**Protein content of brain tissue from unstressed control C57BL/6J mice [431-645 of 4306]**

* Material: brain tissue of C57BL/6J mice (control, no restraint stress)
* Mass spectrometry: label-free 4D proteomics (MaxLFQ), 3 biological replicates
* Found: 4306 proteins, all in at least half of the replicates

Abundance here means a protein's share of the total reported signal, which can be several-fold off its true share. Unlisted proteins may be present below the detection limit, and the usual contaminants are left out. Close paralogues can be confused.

| Rank | Gene name | Protein name | Amount (%) |
| --- | --- | --- | --- |
| 431 | Bphl | Serine hydrolase BPHL | 0.046 |
| 432 | Lgalsl | Galectin-related protein | 0.046 |
| 433 | Dusp3 | Dual specificity protein phosphatase 3 | 0.046 |
| 434 | Ndufb5 | NADH dehydrogenase [ubiquinone] 1 beta subcomplex subunit 5, mitochondrial | 0.046 |
| 435 | Pak1 | Serine/threonine-protein kinase PAK 1 | 0.045 |
| 436 | Tecr | Very-long-chain enoyl-CoA reductase | 0.045 |
| 437 | Idh1 | Isocitrate dehydrogenase [NADP] cytoplasmic | 0.045 |
| 438 | Ehd3 | EH domain-containing protein 3 | 0.045 |
| 439 | Map1a | Microtubule-associated protein 1A | 0.045 |
| 440 | Prkcb | Protein kinase C beta type | 0.045 |
| 441 | Psmd11 | 26S proteasome non-ATPase regulatory subunit 11 | 0.045 |
| 442 | Sar1b | Small COPII coat GTPase SAR1B | 0.045 |
| 443 | Ddx6 | Probable ATP-dependent RNA helicase DDX6 | 0.045 |
| 444 | Ap1g1 | AP-1 complex subunit gamma-1 | 0.045 |
| 445 | Cdk5 | Cyclin-dependent kinase 5 | 0.045 |
| 446 | Acaa2 | 3-ketoacyl-CoA thiolase, mitochondrial | 0.045 |
| 447 | Oxr1 | Oxidation resistance protein 1 | 0.045 |
| 448 | Slc30a3 | Probable proton-coupled zinc antiporter SLC30A3 | 0.045 |
| 449 | Elob | Elongin-B | 0.045 |
| 450 | Timm10 | Mitochondrial import inner membrane translocase subunit Tim10 | 0.045 |
| 451 | Rpl10a | Large ribosomal subunit protein uL1 | 0.044 |
| 452 | Cpne6 | Copine-6 | 0.044 |
| 453 | Sirt2 | NAD-dependent protein deacetylase sirtuin-2 | 0.044 |
| 454 | Sfxn5 | Sideroflexin-5 | 0.044 |
| 455 | Rpl10 | Large ribosomal subunit protein uL16 | 0.044 |
| 456 | Pde1a | Dual specificity calcium/calmodulin-dependent 3',5'-cyclic nucleotide phosphodiesterase 1A | 0.044 |
| 457 | Mgll | Monoglyceride lipase | 0.044 |
| 458 | Immt | MICOS complex subunit Mic60 | 0.044 |
| 459 | Epb41l3 | Band 4.1-like protein 3 | 0.044 |
| 460 | Camkk1 | Calcium/calmodulin-dependent protein kinase kinase 1 | 0.044 |
| 461 | Tst | Thiosulfate sulfurtransferase | 0.044 |
| 462 | Ctnna2 | Catenin alpha-2 | 0.044 |
| 463 | Qdpr | Dihydropteridine reductase | 0.044 |
| 464 | Slc4a4 | Electrogenic sodium bicarbonate cotransporter 1 | 0.044 |
| 465 | Hapln1 | Hyaluronan and proteoglycan link protein 1 | 0.044 |
| 466 | Dpysl5 | Dihydropyrimidinase-related protein 5 | 0.044 |
| 467 | Arpc5l | Actin-related protein 2/3 complex subunit 5-like protein | 0.044 |
| 468 | Bsg | Basigin | 0.043 |
| 469 | Ppp2cb | Serine/threonine-protein phosphatase 2A catalytic subunit beta isoform | 0.043 |
| 470 | Psmb4 | Proteasome subunit beta type-4 | 0.043 |
| 471 | Acat1 | Acetyl-CoA acetyltransferase, mitochondrial | 0.043 |
| 472 | Myh10 | Myosin-10 | 0.043 |
| 473 | Dld | Dihydrolipoyl dehydrogenase, mitochondrial | 0.043 |
| 474 | Gnb1 | Guanine nucleotide-binding protein G(I)/G(S)/G(T) subunit beta-1 | 0.043 |
| 475 | Arf6 | ADP-ribosylation factor 6 | 0.043 |
| 476 | Ndufb4 | NADH dehydrogenase [ubiquinone] 1 beta subcomplex subunit 4 | 0.043 |
| 477 | Atp6v1c1 | V-type proton ATPase subunit C 1 | 0.043 |
| 478 | Ncan | Neurocan core protein | 0.042 |
| 479 | Kiaa1671 | Uncharacterized protein KIAA1671 | 0.042 |
| 480 | Rpl27 | Large ribosomal subunit protein eL27 | 0.042 |
| 481 | Gad1 | Glutamate decarboxylase 1 | 0.042 |
| 482 | Tpm1 | Tropomyosin alpha-1 chain | 0.042 |
| 483 | Ppp1r7 | Protein phosphatase 1 regulatory subunit 7 | 0.042 |
| 484 | Fbxo41 | F-box only protein 41 | 0.042 |
| 485 | Twf2 | Twinfilin-2 | 0.042 |
| 486 | Atat1 | Alpha-tubulin N-acetyltransferase 1 | 0.042 |
| 487 | Ak1 | Adenylate kinase isoenzyme 1 | 0.042 |
| 488 | Fahd2a | Oxaloacetate tautomerase Fahd2a, mitochondrial | 0.042 |
| 489 | Hprt1 | Hypoxanthine-guanine phosphoribosyltransferase | 0.042 |
| 490 | Icam5 | Intercellular adhesion molecule 5 | 0.042 |
| 491 | Atp8a1 | Phospholipid-transporting ATPase IA | 0.041 |
| 492 | Gng12 | Guanine nucleotide-binding protein G(I)/G(S)/G(O) subunit gamma-12 | 0.041 |
| 493 | Prrt1 | Proline-rich transmembrane protein 1 | 0.041 |
| 494 | Ppp3ca | Protein phosphatase 3 catalytic subunit alpha | 0.041 |
| 495 | Speg | Striated muscle-specific serine/threonine-protein kinase | 0.041 |
| 496 | Rab3c | Ras-related protein Rab-3C | 0.041 |
| 497 | Tppp | Tubulin polymerization-promoting protein | 0.041 |
| 498 | Srr | Serine racemase | 0.041 |
| 499 | Lxn | Latexin | 0.041 |
| 500 | Cox5b | Cytochrome c oxidase subunit 5B, mitochondrial | 0.041 |
| 501 | Actr1b | Beta-centractin | 0.04 |
| 502 | Ctbp1 | C-terminal-binding protein 1 | 0.04 |
| 503 | Cct2 | T-complex protein 1 subunit beta | 0.04 |
| 504 | Dazap1 | DAZ-associated protein 1 | 0.04 |
| 505 | Ak4 | Adenylate kinase 4, mitochondrial | 0.04 |
| 506 | Ndufa11 | NADH dehydrogenase [ubiquinone] 1 alpha subcomplex subunit 11 | 0.04 |
| 507 | Prdx1 | Peroxiredoxin-1 | 0.04 |
| 508 | Ndufv2 | NADH dehydrogenase [ubiquinone] flavoprotein 2, mitochondrial | 0.04 |
| 509 | Gda | Guanine deaminase | 0.04 |
| 510 | Gga3 | ADP-ribosylation factor-binding protein GGA3 | 0.04 |
| 511 | Ptbp2 | Polypyrimidine tract-binding protein 2 | 0.04 |
| 512 | Cadm2 | Cell adhesion molecule 2 | 0.04 |
| 513 | Bpnt1 | 3'(2'),5'-bisphosphate nucleotidase 1 | 0.04 |
| 514 | Serpina3k | Serine protease inhibitor A3K | 0.04 |
| 515 | Grhpr | Glyoxylate reductase/hydroxypyruvate reductase | 0.04 |
| 516 | Ndufb9 | NADH dehydrogenase [ubiquinone] 1 beta subcomplex subunit 9 | 0.039 |
| 517 | Cbr1 | Carbonyl reductase [NADPH] 1 | 0.039 |
| 518 | Hsd17b10 | 3-hydroxyacyl-CoA dehydrogenase type-2 | 0.039 |
| 519 | Cct8 | T-complex protein 1 subunit theta | 0.039 |
| 520 | Nckap1 | Nck-associated protein 1 | 0.039 |
| 521 | Cotl1 | Coactosin-like protein | 0.039 |
| 522 | Cul2 | Cullin-2 | 0.039 |
| 523 | Rhob | Rho-related GTP-binding protein RhoB | 0.039 |
| 524 | Acaa1a | 3-ketoacyl-CoA thiolase A, peroxisomal | 0.039 |
| 525 | Cox7a2 | Cytochrome c oxidase subunit 7A2, mitochondrial | 0.039 |
| 526 | Sgip1 | SH3-containing GRB2-like protein 3-interacting protein 1 | 0.038 |
| 527 | Mcts1 | Malignant T-cell-amplified sequence 1 | 0.038 |
| 528 | Ndufa5 | NADH dehydrogenase [ubiquinone] 1 alpha subcomplex subunit 5 | 0.038 |
| 529 | Cct6a | T-complex protein 1 subunit zeta | 0.038 |
| 530 | Lrp1 | Prolow-density lipoprotein receptor-related protein 1 | 0.038 |
| 531 | Cttn | Src substrate cortactin | 0.038 |
| 532 | Csrp1 | Cysteine and glycine-rich protein 1 | 0.038 |
| 533 | Hpcal1 | Hippocalcin-like protein 1 | 0.038 |
| 534 | Rps7 | Small ribosomal subunit protein eS7 | 0.038 |
| 535 | Taldo1 | Transaldolase | 0.038 |
| 536 | Rab1b | Ras-related protein Rab-1B | 0.038 |
| 537 | Mink1 | Misshapen-like kinase 1 | 0.038 |
| 538 | Psmc1 | 26S proteasome regulatory subunit 4 | 0.038 |
| 539 | Khdrbs1 | KH domain-containing, RNA-binding, signal transduction-associated protein 1 | 0.037 |
| 540 | Sh3glb2 | Endophilin-B2 | 0.037 |
| 541 | Impa1 | Inositol monophosphatase 1 | 0.037 |
| 542 | Wars1 | Tryptophan--tRNA ligase, cytoplasmic | 0.037 |
| 543 | Nap1l4 | Nucleosome assembly protein 1-like 4 | 0.037 |
| 544 | Gria2 | Glutamate receptor 2 | 0.037 |
| 545 | Cadps | Calcium-dependent secretion activator 1 | 0.037 |
| 546 | Gstm6 | Glutathione S-transferase Mu 6 | 0.037 |
| 547 | Hspa9 | Stress-70 protein, mitochondrial | 0.037 |
| 548 | Uchl1 | Ubiquitin carboxyl-terminal hydrolase isozyme L1 | 0.037 |
| 549 | Pcbp1 | Poly(rC)-binding protein 1 | 0.037 |
| 550 | Aprt | Adenine phosphoribosyltransferase | 0.037 |
| 551 | Ctsd | Cathepsin D | 0.037 |
| 552 | Gsn | Gelsolin | 0.037 |
| 553 | Psmb2 | Proteasome subunit beta type-2 | 0.036 |
| 554 | Sdha | Succinate dehydrogenase [ubiquinone] flavoprotein subunit, mitochondrial | 0.036 |
| 555 | Nptx1 | Neuronal pentraxin-1 | 0.036 |
| 556 | Cndp2 | Cytosolic non-specific dipeptidase | 0.036 |
| 557 | Add1 | Alpha-adducin | 0.036 |
| 558 | Ap3m2 | AP-3 complex subunit mu-2 | 0.036 |
| 559 | Hsp90b1 | Endoplasmin | 0.036 |
| 560 | Septin2 | Septin-2 | 0.036 |
| 561 | Pabpc1 | Polyadenylate-binding protein 1 | 0.036 |
| 562 | Rpl37a | Large ribosomal subunit protein eL43 | 0.036 |
| 563 | Grin1 | Glutamate receptor ionotropic, NMDA 1 | 0.036 |
| 564 | Ppp2r5c | Serine/threonine-protein phosphatase 2A 56 kDa regulatory subunit gamma isoform | 0.036 |
| 565 | Usp7 | Ubiquitin carboxyl-terminal hydrolase 7 | 0.036 |
| 566 | Serpina1d | Alpha-1-antitrypsin 1-4 | 0.036 |
| 567 | Atl1 | Atlastin-1 | 0.036 |
| 568 | Prps1 | Ribose-phosphate pyrophosphokinase 1 | 0.036 |
| 569 | Rasal1 | RasGAP-activating-like protein 1 | 0.036 |
| 570 | Actn4 | Alpha-actinin-4 | 0.036 |
| 571 | Map2k4 | Dual specificity mitogen-activated protein kinase kinase 4 | 0.036 |
| 572 | Hdgfl3 | Hepatoma-derived growth factor-related protein 3 | 0.036 |
| 573 | Sdhb | Succinate dehydrogenase [ubiquinone] iron-sulfur subunit, mitochondrial | 0.036 |
| 574 | Ppme1 | Protein phosphatase methylesterase 1 | 0.036 |
| 575 | Gap43 | Neuromodulin | 0.036 |
| 576 | Pdhb | Pyruvate dehydrogenase E1 component subunit beta, mitochondrial | 0.036 |
| 577 | Sucla2 | Succinate--CoA ligase [ADP-forming] subunit beta, mitochondrial | 0.036 |
| 578 | Stx12 | Syntaxin-12 | 0.036 |
| 579 | Cryab | Alpha-crystallin B chain | 0.036 |
| 580 | Atp6v0d1 | V-type proton ATPase subunit d 1 | 0.035 |
| 581 | Pex5l | PEX5-related protein | 0.035 |
| 582 | Enpp6 | Glycerophosphocholine cholinephosphodiesterase ENPP6 | 0.035 |
| 583 | Gk | Glycerol kinase | 0.035 |
| 584 | Gnai2 | Guanine nucleotide-binding protein G(i) subunit alpha-2 | 0.035 |
| 585 | Ahsg | Alpha-2-HS-glycoprotein | 0.035 |
| 586 | Rabl6 | Rab-like protein 6 | 0.035 |
| 587 | Gna13 | Guanine nucleotide-binding protein subunit alpha-13 | 0.035 |
| 588 | Comtd1 | Catechol O-methyltransferase domain-containing protein 1 | 0.035 |
| 589 | Gas7 | Growth arrest-specific protein 7 | 0.035 |
| 590 | Cox5a | Cytochrome c oxidase subunit 5A, mitochondrial | 0.035 |
| 591 | Fis1 | Mitochondrial fission 1 protein | 0.035 |
| 592 | Magoh/Magohb | Protein mago nashi homolog | 0.035 |
| 593 | Septin4 | Septin-4 | 0.035 |
| 594 | Slc7a14 | Solute carrier family 7 member 14 | 0.035 |
| 595 | Gars1 | Glycine--tRNA ligase | 0.035 |
| 596 | Mtx2 | Metaxin-2 | 0.035 |
| 597 | Scamp5 | Secretory carrier-associated membrane protein 5 | 0.034 |
| 598 | Mtnd4 | NADH-ubiquinone oxidoreductase chain 4 | 0.034 |
| 599 | Psd3 | PH and SEC7 domain-containing protein 3 | 0.034 |
| 600 | Tsn | Translin | 0.034 |
| 601 | Prdx3 | Thioredoxin-dependent peroxide reductase, mitochondrial | 0.034 |
| 602 | Dtd1 | D-aminoacyl-tRNA deacylase 1 | 0.034 |
| 603 | Ube2o | (E3-independent) E2 ubiquitin-conjugating enzyme UBE2O | 0.034 |
| 604 | Ddx39b | Spliceosome RNA helicase Ddx39b | 0.034 |
| 605 | Mark2 | Serine/threonine-protein kinase MARK2 | 0.034 |
| 606 | Stxbp5l | Syntaxin-binding protein 5-like | 0.034 |
| 607 | Sbf1 | Myotubularin-related protein 5 | 0.034 |
| 608 | Eloc | Elongin-C | 0.034 |
| 609 | G6pdx | Glucose-6-phosphate 1-dehydrogenase X | 0.034 |
| 610 | Slc4a1 | Band 3 anion transport protein | 0.034 |
| 611 | Cfl2 | Cofilin-2 | 0.034 |
| 612 | Aldh1l1 | Cytosolic 10-formyltetrahydrofolate dehydrogenase | 0.034 |
| 613 | Rab14 | Ras-related protein Rab-14 | 0.034 |
| 614 | Pcmt1 | Protein-L-isoaspartate(D-aspartate) O-methyltransferase | 0.034 |
| 615 | Ppp2r5e | Serine/threonine-protein phosphatase 2A 56 kDa regulatory subunit epsilon isoform | 0.034 |
| 616 | Bin1 | Myc box-dependent-interacting protein 1 | 0.034 |
| 617 | Rps15a | Small ribosomal subunit protein uS8 | 0.034 |
| 618 | Arl3 | ADP-ribosylation factor-like protein 3 | 0.034 |
| 619 | Rpl23a | Large ribosomal subunit protein uL23 | 0.034 |
| 620 | Epn1 | Epsin-1 | 0.034 |
| 621 | Spcs2 | Signal peptidase complex subunit 2 | 0.034 |
| 622 | Etfb | Electron transfer flavoprotein subunit beta | 0.034 |
| 623 | Dclk1 | Serine/threonine-protein kinase DCLK1 | 0.034 |
| 624 | Hacd3 | Very-long-chain (3R)-3-hydroxyacyl-CoA dehydratase 3 | 0.034 |
| 625 | Rps19 | Small ribosomal subunit protein eS19 | 0.034 |
| 626 | Gatd3 | Glutamine amidotransferase-like class 1 domain-containing protein 3, mitochondrial | 0.034 |
| 627 | Atp5po | ATP synthase peripheral stalk subunit OSCP, mitochondrial | 0.034 |
| 628 | Kgd4 | Alpha-ketoglutarate dehydrogenase component 4 | 0.034 |
| 629 | Psmc4 | 26S proteasome regulatory subunit 6B | 0.033 |
| 630 | Septin11 | Septin-11 | 0.033 |
| 631 | Ryr2 | Ryanodine receptor 2 | 0.033 |
| 632 | Clip1 | CAP-Gly domain-containing linker protein 1 | 0.033 |
| 633 | Pi4ka | Phosphatidylinositol 4-kinase alpha | 0.033 |
| 634 | Hspa4 | Heat shock 70 kDa protein 4 | 0.033 |
| 635 | Mrtfb | Myocardin-related transcription factor B | 0.033 |
| 636 | Hspa2 | Heat shock-related 70 kDa protein 2 | 0.033 |
| 637 | Mark3 | MAP/microtubule affinity-regulating kinase 3 | 0.033 |
| 638 | Matr3 | Matrin-3 | 0.033 |
| 639 | Ntm | Neurotrimin | 0.033 |
| 640 | Hyou1 | Hypoxia up-regulated protein 1 | 0.033 |
| 641 | Calr | Calreticulin | 0.033 |
| 642 | Trim28 | Transcription intermediary factor 1-beta | 0.033 |
| 643 | Snrnp70 | U1 small nuclear ribonucleoprotein 70 kDa | 0.033 |
| 644 | Cdc42 | Cell division control protein 42 homolog | 0.033 |
| 645 | Rogdi | Protein rogdi homolog | 0.033 |